## Mus musculus Crcp, DNA-directed RNA polymerase III subunit RPC9

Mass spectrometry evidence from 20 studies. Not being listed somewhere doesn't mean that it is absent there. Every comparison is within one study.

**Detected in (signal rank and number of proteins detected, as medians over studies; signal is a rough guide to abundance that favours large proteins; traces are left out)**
* Hepa 1-6 cells  #2200 of 4500 (1 study)
* spinal cord stem cell cultures  #3000 of 7700 (1 study)
* IMG microglial cells  #3600 of 8100 (1 study)
* CD8+ T cells  #4000 of 7500 (2 studies, 3800 to 4200)
* spermatocytes  #3900 of 7000 (1 study)
* embryonic stem cells  #4600 of 7700 (2 studies, 3800 to 5300)
* BV-2 cells  #4600 of 7100 (2 studies, 3800 to 5400)
* NIH-3T3 cells  #4700 of 6800 (1 study)
* hippocampus  #4900 of 7300 (1 study)

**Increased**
* CD19+ B cells sorted from lymph nodes of adult C57BL/6 mice | LPS and IL-4 (24 h) vs naive | 2.1x (n=3)
* B cells purified from lymph nodes of adult C57BL/6 mice | anti-CD40 + IL-4 (40 h) vs naive | 2.7x (n=3)
* B cells purified from lymph nodes of adult C57BL/6 mice | anti-IgM + anti-CD40 (40 h) vs naive | 1.8x (n=3)
* B cells purified from lymph nodes of adult C57BL/6 mice | anti-IgM + anti-CD40 + IL-4 (40 h) vs naive | 2.3x (n=3)
* B cells purified from lymph nodes of adult C57BL/6 mice | anti-IgM + IL-4 (40 h) vs naive | 2.2x (n=3)
* primary CD4+ T cells from mice transduced with an empty vector | CD3/CD28 activation for 24 h vs non-stimulated, empty vector | 2x (n=4)
* primary CD4+ T cells from mice transduced with an empty vector | CD3/CD28 activation for 48 h vs non-stimulated, empty vector | 2x (n=4)
* mouse embryonic stem cells (E14TG2a) differentiated towards epiblast-like cells | 24 h of epiblast-like cell induction vs untreated | 1.8x (n=4)
* mouse embryonic stem cells (E14TG2a) differentiated towards epiblast-like cells | 48 h of epiblast-like cell induction vs untreated | 2.3x (n=4)
* mouse kidney medullary (KM) cells | ethanol vs untreated, in Bbs4 knockout cells | quantified only in Bbs4 KO EtOH (n=3)

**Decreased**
* C2C12 mouse myoblast cells | Zbed6 knockout vs wild type | 1.7x
* primary CD4+ T cells from mice transduced with a Foxk1 vector vs primary CD4+ T cells from mice transduced with an empty vector | FOXK1 overexpression vs empty vector, both activated with CD3/CD28 for 48 h | 1.9x (n=4)
* primary hepatocytes isolated from liver of adult male C57BL/6NTac mice and 2D-cultured vs liver of adult male C57BL/6NTac mice | 24 h 2D culture of primary hepatocytes vs whole liver | 2x (n=8)
* sorted male germ cells from mouse testis | zygotene vs leptotene spermatocytes | 2.9x (n=3)
* murine T cells | hypoxia vs normoxia, wild type | 1.7x (n=4)

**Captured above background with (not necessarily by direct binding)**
* biotinylated proteins captured from hippocampal CA1 pyramidal neurons of mice | PSD95 intrabody-TurboID vs control TurboID, wild-type mice, 6 months | quantified only in WT 6m PSD95 (n=4)
* biotinylated proteins captured from hippocampal CA1 pyramidal neurons of mice | PSD95 intrabody-TurboID vs control TurboID, AppNL-G-F mice, 6 months | quantified only in APP 6m PSD95 (n=4)